Sus scrofa CISD1 (ZnF_CDGSH domain-containing protein) [A0A5G2QG10]

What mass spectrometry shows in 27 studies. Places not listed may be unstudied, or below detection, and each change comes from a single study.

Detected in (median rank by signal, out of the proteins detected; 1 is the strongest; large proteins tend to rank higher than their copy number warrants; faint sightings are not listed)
- sperm; #120 of 1700 (1 study)
- anterior pituitary cells; #400 of 6400 (1 study)
- caudate nucleus; #430 of 5100 (1 study)
- granulosa cells; #380 of 3100 (1 study)
- jejunum; #440 of 3500 (1 study)
- ileum; #430 of 3300 (1 study)
- cecum; #450 of 3500 (1 study)
- stomach pylorus; #430 of 3000 (1 study)
- sperm; #300 of 1500 (2 studies, 300 to 310)
- heart left ventricle; #290 of 1300 (1 study)
- proximal colon; #500 of 3500 (1 study)
- fermented sausage (Sus scrofa with Lactococcus lactis); #380 of 1900 (1 study)
- pancreas; #720 of 6500 (2 studies, 720 to 730)
- duodenum; #580 of 3500 (1 study)
- cerebral cortex; #690 of 4600 (1 study)
- pancreatic ductal organoids; #940 of 8300 (1 study)
- distal colon; #610 of 3200 (1 study)
- liver; #710 of 3700 (2 studies, 660 to 760)
- kidney; #730 of 3300 (1 study)
- glomerulus; #480 of 1400 (1 study)
- pituitary gland; #1200 of 6400 (1 study)
- oocytes; #690 of 1700 (1 study)
- lung; #1300 of 4600 (1 study)
- breast; #1000 of 2200 (1 study)
- endometrium; #1600 of 5100 (1 study)
- lung; #1900 of 6100 (1 study)
- IPEC-J2 cells (Sus scrofa with Salmonella enterica); #1100 of 2100 (1 study)
- lung lower lobe; #1500 of 3200 (1 study)
- IPEC-J2 cells; #1300 of 2000 (1 study)
- lung upper lobe; #1600 of 2900 (1 study)
- airway leukocytes; #1600 of 2400 (1 study)

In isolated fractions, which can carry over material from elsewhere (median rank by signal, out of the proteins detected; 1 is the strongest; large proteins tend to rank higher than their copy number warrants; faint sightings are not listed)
- gastric parietal cells, tubulovesicles; #98 of 2400 (1 study)
- gastric parietal cells, stimulation-associated vesicles; #210 of 2400 (1 study)

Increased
- 240 days vs 60 days of age, in backfat of Ningxiang barrow pigs: 1.3× (n=3)